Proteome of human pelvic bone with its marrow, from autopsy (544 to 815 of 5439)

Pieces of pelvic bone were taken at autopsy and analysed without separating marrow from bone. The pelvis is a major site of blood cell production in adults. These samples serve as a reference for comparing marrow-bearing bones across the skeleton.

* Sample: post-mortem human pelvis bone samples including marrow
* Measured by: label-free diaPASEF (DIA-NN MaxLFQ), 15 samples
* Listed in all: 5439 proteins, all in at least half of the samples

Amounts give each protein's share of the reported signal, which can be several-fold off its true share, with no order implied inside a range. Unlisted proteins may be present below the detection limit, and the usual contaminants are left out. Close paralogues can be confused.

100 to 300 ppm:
Symbol,Protein
ACAA2,"3-ketoacyl-CoA thiolase, mitochondrial"
ACLY,ATP-citrate synthase
ACO2,"Aconitate hydratase, mitochondrial"
ACSL1,Long-chain-fatty-acid--CoA ligase 1
ACTN3,Alpha-actinin-3
ADH1B,All-trans-retinol dehydrogenase [NAD(+)] ADH1B
AIFM1,"Apoptosis-inducing factor 1, mitochondrial"
AKR1A1,Aldo-keto reductase family 1 member A1
AKR1B1,Aldo-keto reductase family 1 member B1
AKR1E2,"1,5-anhydro-D-fructose reductase"
ALMS1,Centrosome-associated protein ALMS1
AMBP,Protein AMBP
AMPD3,AMP deaminase 3
AOC2/AOC3,Amine oxidase [copper-containing] 2
AP1M1,AP-1 complex subunit mu-1
AP2A1,AP-2 complex subunit alpha-1
AP2S1,AP-2 complex subunit sigma
ARG1,Arginase-1
ARHGAP1,Rho GTPase-activating protein 1
ATP5F1D,"ATP synthase F(1) complex subunit delta, mitochondrial"
ATP5MF,"ATP synthase F(0) complex subunit f, mitochondrial"
ATP5PD,"ATP synthase peripheral stalk subunit d, mitochondrial"
ATP5PO,"ATP synthase peripheral stalk subunit OSCP, mitochondrial"
BLVRA,Biliverdin reductase A
BSG,Basigin
C1QB,Complement C1q subcomponent subunit B
CAPZA2,F-actin-capping protein subunit alpha-2
CD177,CD177 antigen
CDNF,Cerebral dopamine neurotrophic factor
CEP290,Centrosomal protein of 290 kDa
CHI3L1,Chitinase-3-like protein 1
CHIT1,Chitotriosidase-1
CLEC12A,C-type lectin domain family 12 member A
COL3A1,Collagen alpha-1(III) chain
COL6A1,Collagen alpha-1(VI) chain
COPA,Coatomer subunit alpha
COPB2,Coatomer subunit beta'
CORO1B,Coronin-1B
COX6C,Cytochrome c oxidase subunit 6C
CPA3,Mast cell carboxypeptidase A
CPVL,Probable serine carboxypeptidase CPVL
CREG1,Protein CREG1
CTSS,Cathepsin S
CYB5A,Cytochrome b5
CYBA,Cytochrome b-245 light chain
CYBB,NADPH oxidase 2
CYCS,Cytochrome c
CYFIP1/CYFIP2,Cytoplasmic FMR1-interacting protein 1
DAD1,Dolichyl-diphosphooligosaccharide--protein glycosyltransferase subunit DAD1
DARS1,"Aspartate--tRNA ligase, cytoplasmic"
DBI,Acyl-CoA-binding protein
DCPS,m7GpppX diphosphatase
DDB1,DNA damage-binding protein 1
DDX1,ATP-dependent RNA helicase DDX1
DDX17,Probable ATP-dependent RNA helicase DDX17
DDX3X/DDX3Y,ATP-dependent RNA helicase DDX3X
DDX5,Probable ATP-dependent RNA helicase DDX5
DECR1,"2,4-dienoyl-CoA reductase [(3E)-enoyl-CoA-producing], mitochondrial"
DES,Desmin
DHX15,ATP-dependent RNA helicase DHX15
DLST,"Dihydrolipoyllysine-residue succinyltransferase component of 2-oxoglutarate dehydrogenase complex, mitochondrial"
DNAJA1,DnaJ homolog subfamily A member 1
DNAJB11,DnaJ homolog subfamily B member 11
DPYSL2,Dihydropyrimidinase-related protein 2
DTYMK,Thymidylate kinase
DYNC1H1,Cytoplasmic dynein 1 heavy chain 1
DYNC1I2,Cytoplasmic dynein 1 intermediate chain 2
EEF1D,Elongation factor 1-delta
EHBP1L1,EH domain-binding protein 1-like protein 1
EIF2S1,Eukaryotic translation initiation factor 2 subunit 1
EIF2S3,Eukaryotic translation initiation factor 2 subunit 3
EIF3C,Eukaryotic translation initiation factor 3 subunit C
EIF3E,Eukaryotic translation initiation factor 3 subunit E
EIF3F,Eukaryotic translation initiation factor 3 subunit F
EIF3I,Eukaryotic translation initiation factor 3 subunit I
EIF3K,Eukaryotic translation initiation factor 3 subunit K
EIF4A3,Eukaryotic initiation factor 4A-III
ELAVL1,ELAV-like protein 1
ENPEP,Glutamyl aminopeptidase
EPB42,Protein 4.2
EPRS1,Bifunctional glutamate/proline--tRNA ligase
ERH,Enhancer of rudimentary homolog
ERP29,Endoplasmic reticulum resident protein 29
ESD,S-formylglutathione hydrolase
ESYT1,Extended synaptotagmin-1
ETFA,"Electron transfer flavoprotein subunit alpha, mitochondrial"
ETFB,Electron transfer flavoprotein subunit beta
EZR,Ezrin
F13A1,Coagulation factor XIII A chain
FABP3,"Fatty acid-binding protein, heart"
FBL,rRNA 2'-O-methyltransferase fibrillarin
FECH,"Ferrochelatase, mitochondrial"
FKBP1A,Peptidyl-prolyl cis-trans isomerase FKBP1A
FLOT1,Flotillin-1
FLOT2,Flotillin-2
FSCN1,Fascin
GART,Trifunctional purine biosynthetic protein adenosine-3
GATD3,"Glutamine amidotransferase-like class 1 domain-containing protein 3, mitochondrial"
GCLM,Glutamate--cysteine ligase regulatory subunit
GMFG,Glia maturation factor gamma
GOT1,"Aspartate aminotransferase, cytoplasmic"
GPX1,Glutathione peroxidase 1
GRB2,Growth factor receptor-bound protein 2
GRN,Progranulin
GSS,Glutathione synthetase
GYG1,Glycogenin-1
H2BC1,Histone H2B type 1-A
HARS1,"Histidine--tRNA ligase, cytoplasmic"
HEXA,Beta-hexosaminidase subunit alpha
HEXB,Beta-hexosaminidase subunit beta
HK1,Hexokinase-1
HK3,Hexokinase-3
HLA-A,"HLA class I histocompatibility antigen, A alpha chain"
HLA-DRA,"HLA class II histocompatibility antigen, DR alpha chain"
HMGB3,High mobility group protein B3
HMOX1,Heme oxygenase 1
HNRNPH1,Heterogeneous nuclear ribonucleoprotein H
HNRNPH3,Heterogeneous nuclear ribonucleoprotein H3
HNRNPL,Heterogeneous nuclear ribonucleoprotein L
HNRNPUL2,Heterogeneous nuclear ribonucleoprotein U-like protein 2
HP1BP3,Heterochromatin protein 1-binding protein 3
HSD17B10,3-hydroxyacyl-CoA dehydrogenase type-2
HSD17B4,Peroxisomal multifunctional enzyme type 2
IGHA2,Immunoglobulin heavy constant alpha 2
IGHG3,Immunoglobulin heavy constant gamma 3
IGHG4,Immunoglobulin heavy constant gamma 4
IGHV6-1,Immunoglobulin heavy variable 6-1
IGKV2-28/IGKV2D-29/IGKV2-40/…,Immunoglobulin kappa variable 2-28
IGLL5,Immunoglobulin lambda-like polypeptide 5
ILF2,Interleukin enhancer-binding factor 2
ILF3,Interleukin enhancer-binding factor 3
IMMT,MICOS complex subunit MIC60
ITGA2B,Integrin alpha-IIb
ITIH2,Inter-alpha-trypsin inhibitor heavy chain H2
ITIH4,Inter-alpha-trypsin inhibitor heavy chain H4
JAKMIP2,Janus kinase and microtubule-interacting protein 2
KMT2D,Histone-lysine N-methyltransferase 2D
KPNB1,Importin subunit beta-1
LAMTOR5,Ragulator complex protein LAMTOR5
LANCL1,Glutathione S-transferase LANCL1
LMAN1,Protein ERGIC-53
LRPPRC,"Leucine-rich PPR motif-containing protein, mitochondrial"
LRRC59,Leucine-rich repeat-containing protein 59
MAGOH/MAGOHB,Protein mago nashi homolog
MAP2K3,Dual specificity mitogen-activated protein kinase kinase 3
MAPK1,Mitogen-activated protein kinase 1
MCM4,DNA replication licensing factor MCM4
MCM6,DNA replication licensing factor MCM6
MCM7,DNA replication licensing factor MCM7
MIPEP,Mitochondrial intermediate peptidase
MPST,3-mercaptopyruvate sulfurtransferase
MSRA,Mitochondrial peptide methionine sulfoxide reductase
MT-CO2,Cytochrome c oxidase subunit 2
MYH11,Myosin-11
MYLK,"Myosin light chain kinase, smooth muscle"
MYO1F,Unconventional myosin-If
MYO1G,Unconventional myosin-Ig
MYO7A,Unconventional myosin-VIIa
NAGK,N-acetyl-D-glucosamine kinase
NAMPT,Nicotinamide phosphoribosyltransferase
NAPA,Alpha-soluble NSF attachment protein
NASP,Nuclear autoantigenic sperm protein
NCF4,Neutrophil cytosol factor 4
NDUFS2,"NADH dehydrogenase [ubiquinone] iron-sulfur protein 2, mitochondrial"
NDUFS3,"NADH dehydrogenase [ubiquinone] iron-sulfur protein 3, mitochondrial"
NONO,Non-POU domain-containing octamer-binding protein
NSF,Vesicle-fusing ATPase
OGDH,2-oxoglutarate dehydrogenase complex component E1
OLFM4,Olfactomedin-4
OSBPL8,Oxysterol-binding protein-related protein 8
OSTF1,Osteoclast-stimulating factor 1
PAFAH1B2,Platelet-activating factor acetylhydrolase IB subunit alpha2
PAICS,Bifunctional phosphoribosylaminoimidazole carboxylase/phosphoribosylaminoimidazole succinocarboxamide synthetase
PCMT1,Protein-L-isoaspartate(D-aspartate) O-methyltransferase
PCYOX1,Prenylcysteine oxidase 1
PGM1,Phosphoglucomutase-1
PGM2,Phosphopentomutase
PKLR,Pyruvate kinase PKLR
PLBD1,Phospholipase B-like 1
PLD3,5'-3' exonuclease PLD3
PMVK,Phosphomevalonate kinase
POR,NADPH--cytochrome P450 reductase
POTEI/POTEKP,POTE ankyrin domain family member I
PPA1,Inorganic pyrophosphatase
PRDX4,Peroxiredoxin-4
PRKDC,DNA-dependent protein kinase catalytic subunit
PSMA7,Proteasome subunit alpha type-7
PSMB3,Proteasome subunit beta type-3
PSMB4,Proteasome subunit beta type-4
PSMB6,Proteasome subunit beta type-6
PSMB8,Proteasome subunit beta type-8
PSMB9,Proteasome subunit beta type-9
PSMC3,26S proteasome regulatory subunit 6A
PSMC4,26S proteasome regulatory subunit 6B
PSMD1,26S proteasome non-ATPase regulatory subunit 1
PSMD2,26S proteasome non-ATPase regulatory subunit 2
PSMD6,26S proteasome non-ATPase regulatory subunit 6
PTBP1,Polypyrimidine tract-binding protein 1
PTPRC,Receptor-type tyrosine-protein phosphatase C
PTX3,Pentraxin-related protein PTX3
PYCARD,Apoptosis-associated speck-like protein containing a CARD
RAB10,Ras-related protein Rab-10
RAB14,Ras-related protein Rab-14
RAB1A/RAB1B,Ras-related protein Rab-1A
RAB7A,Ras-related protein Rab-7a
RALY,RNA-binding protein Raly
RANBP1,Ran-specific GTPase-activating protein
RBBP4/RBBP7,Histone-binding protein RBBP4
RBM39,RNA-binding protein 39
RBM8A,RNA-binding protein 8A
RBMXL2/RBMX/RBMXL1,"RNA-binding motif protein, X-linked-like-2"
RCC2,Protein RCC2
RPIA,Ribose-5-phosphate isomerase
RPL13A,Large ribosomal subunit protein uL13
RPL22,Large ribosomal subunit protein eL22
RPL31,Large ribosomal subunit protein eL31
RPL32,Large ribosomal subunit protein eL32
RPL34,Large ribosomal subunit protein eL34
RPL36,Large ribosomal subunit protein eL36
RPL38,Large ribosomal subunit protein eL38
RPS14,Small ribosomal subunit protein uS11
RPS17,Small ribosomal subunit protein eS17
RPS28,Small ribosomal subunit protein eS28
RRBP1,Ribosome-binding protein 1
RSU1,Ras suppressor protein 1
RUVBL1,RuvB-like 1
SCCPDH,Saccharopine dehydrogenase-like oxidoreductase
SDHA,"Succinate dehydrogenase [ubiquinone] flavoprotein subunit, mitochondrial"
SEC11C,Signal peptidase complex catalytic subunit SEC11C
SEPTIN7,Septin-7
SERPINB10,Serpin B10
SETX,Probable helicase senataxin
SF3B3,Splicing factor 3B subunit 3
SH3BGRL3,SH3 domain-binding glutamic acid-rich-like protein 3
SHMT2,"Serine hydroxymethyltransferase, mitochondrial"
SNRNP70,U1 small nuclear ribonucleoprotein 70 kDa
SNRPD1,Small nuclear ribonucleoprotein Sm D1
SPTBN2,"Spectrin beta chain, non-erythrocytic 2"
SQOR,"Sulfide:quinone oxidoreductase, mitochondrial"
SRP14,Signal recognition particle 14 kDa protein
SRP9,Signal recognition particle 9 kDa protein
SRSF1,Serine/arginine-rich splicing factor 1
SSB,Lupus La protein
SSBP1,"Single-stranded DNA-binding protein, mitochondrial"
STAT1,Signal transducer and activator of transcription 1-alpha/beta
STAT3,Signal transducer and activator of transcription 3
STT3B,Dolichyl-diphosphooligosaccharide--protein glycosyltransferase subunit STT3B
TAGLN2,Transgelin-2
TGFBI,Transforming growth factor-beta-induced protein ig-h3
TMED10,Transmembrane emp24 domain-containing protein 10
TMEM43,Transmembrane protein 43
TOR1AIP1,Torsin-1A-interacting protein 1
TPP2,Tripeptidyl-peptidase 2
TPSB2/TPSAB1,Tryptase beta-2
TRAPPC3,Trafficking protein particle complex subunit 3
TRIM28,Transcription intermediary factor 1-beta
TSN,Translin
U2AF2,Splicing factor U2AF 65 kDa subunit
UBA1,Ubiquitin-like modifier-activating enzyme 1
UBE2L3,Ubiquitin-conjugating enzyme E2 L3
UBE2N,Ubiquitin-conjugating enzyme E2 N
UBE2O,(E3-independent) E2 ubiquitin-conjugating enzyme
UQCRC2,"Cytochrome b-c1 complex subunit 2, mitochondrial"
UQCRH,"Cytochrome b-c1 complex subunit 6, mitochondrial"
USP14,Ubiquitin carboxyl-terminal hydrolase 14
UTRN,Utrophin
VAC14,Protein VAC14 homolog
VDAC1,Non-selective voltage-gated ion channel VDAC1
VDAC3,Non-selective voltage-gated ion channel VDAC3
VPS13B,Intermembrane lipid transfer protein VPS13B
VPS26A,Vacuolar protein sorting-associated protein 26A
YWHAH,14-3-3 protein eta